**Nr0b1 (Nuclear receptor subfamily 0 group B member 1), Mus musculus [Q61066]**

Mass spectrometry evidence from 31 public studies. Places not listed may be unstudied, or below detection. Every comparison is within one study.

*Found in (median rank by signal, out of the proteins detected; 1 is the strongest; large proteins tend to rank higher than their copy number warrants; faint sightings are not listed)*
- pluripotent stem cells | no. 2300 of 7000 (1 study)
- embryonic stem cells | no. 2800 of 5300 (18 studies, middle half 2400 to 3100)

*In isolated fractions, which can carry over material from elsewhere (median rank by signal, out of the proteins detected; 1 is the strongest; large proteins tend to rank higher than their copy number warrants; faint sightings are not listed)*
- pluripotent stem cells, chromatin | no. 840 of 5600 (1 study)
- embryonic stem cells, chromatin | no. 760 of 4200 (3 studies, 720 to 1500)

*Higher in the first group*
- 24 h of epiblast-like cell induction vs untreated, in mouse embryonic stem cells (E14TG2a) differentiated towards epiblast-like cells: 1.9x (n=4)
- 2iL to serum/LIF for 1 day vs 2iL, in mouse E14Tg2a embryonic stem cells: 2.1x (n=3)
- CHIR99021 only (PD0325901 withdrawn) for 1 day vs 2iL, in mouse E14Tg2a embryonic stem cells: 1.7x (n=3)

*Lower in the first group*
- 48 h of epiblast-like cell induction vs untreated, in mouse embryonic stem cells (E14TG2a) differentiated towards epiblast-like cells: 17x (n=4)
- 2i + LIF medium vs serum + LIF medium, in chromatin purified by SPACE from 46C mouse embryonic stem cells: 1.8x (n=2)
- 48 h vs 0 h, in mouse embryonic stem cell-derived gastruloids: 1.9x (n=3)
- 72 h vs 0 h, in mouse embryonic stem cell-derived gastruloids: quantified only in 0 h (n=3)
- 96 h vs 0 h, in mouse embryonic stem cell-derived gastruloids: quantified only in 0 h (n=3)
- 120 h vs 0 h, in mouse embryonic stem cell-derived gastruloids: quantified only in 0 h (n=3)

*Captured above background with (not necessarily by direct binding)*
- Mta2-GFP pull-down vs untagged control pull-down, in anti-GFP pull-downs from nuclear extracts of mouse E14 embryonic stem cells: quantified only in Mta2 bait (n=3, technical repeats)
- Mta3-FLAG pull-down vs untagged control pull-down, in anti-FLAG pull-downs from nuclear extracts of mouse E14 embryonic stem cells: quantified only in Mta3 bait (n=3, technical repeats)
- BirA*-LSD1 pull-down vs BirA*-NLS, before retinoic acid, in streptavidin pull-downs from mouse embryonic stem cells stably expressing BirA* fusion proteins: 3.9x (n=4)
- FLAG-Eif4a2 isoform 1 pull-down vs empty FLAG vector, in anti-FLAG pull-downs from Eif4a2-knockout mouse embryonic stem cells: quantified only in Eif4a2 iso1 (n=3)
- FLAG-Eif4a2 PTC pull-down vs empty FLAG vector, in anti-FLAG pull-downs from Eif4a2-knockout mouse embryonic stem cells: quantified only in Eif4a2 PTC (n=3)
- H3K9me3-targeted ProtA-Turbo vs IgG-targeted control, in Suv39h wild-type cells, in streptavidin pull-downs after antibody-targeted ProtA-Turbo biotinylation in mouse embryonic stem cells: 2.5x (n=2)
- anti-ESRRB IP vs control antibody IP, asynchronous cells, in control-antibody and anti-ESRRB chromatin immunoprecipitates from crosslinked mouse E14 embryonic stem cells: 44x (n=3)
- SPIC-GFP pull-down vs wild-type control pull-down, 2i inhibitors and LIF for 3 days, in anti-GFP pull-downs from nuclear extracts of mouse E14 embryonic stem cells: 13x (n=3)
- KLF5 antibody pull-down vs IgG control, in anti-KLF5 and control IgG immunoprecipitations from mouse E14 embryonic stem cells: quantified only in ESC KLF5 (n=3)
- FLAG-Trnp1 pull-down vs untagged Trnp1 control, in anti-FLAG pull-downs from nuclear extracts of mouse P19 cells expressing Trnp1: quantified only in FLAG-Trnp1 (n=3)
- KLF5 antibody pull-down vs IgG control, in anti-KLF5 and control IgG immunoprecipitations from mouse trophoblast stem cells: quantified only in TSC KLF5 (n=3)

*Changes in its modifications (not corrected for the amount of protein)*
- S241 phosphorylation (Q61066): 4OHT induction of cRAF-ErT2 (2 h) vs non-induced, both with DMSO, in Erk1-knockout, Erk2-null mouse embryonic stem cells expressing analogue-sensitive Erk2 Q103A and inducible cRAF-ErT2: 1.5x higher (n=3)
- S241 phosphorylation (Q61066): 1-NM-PP1 vs DMSO pretreatment, both with 4OHT induction, in Erk1-knockout, Erk2-null mouse embryonic stem cells expressing analogue-sensitive Erk2 Q103A and inducible cRAF-ErT2: 1.5x lower (n=3)
- S55 phosphorylation (Q61066): etoposide (0.5 µM, 4 h) vs untreated, in mouse embryonic stem cells grown in SILAC medium: 4.5x lower (n=2)
- T228 phosphorylation (Q61066): 72 h of epiblast-like cell induction vs untreated, in mouse embryonic stem cells (E14TG2a) differentiated towards epiblast-like cells: quantified only in 0 min (n=4)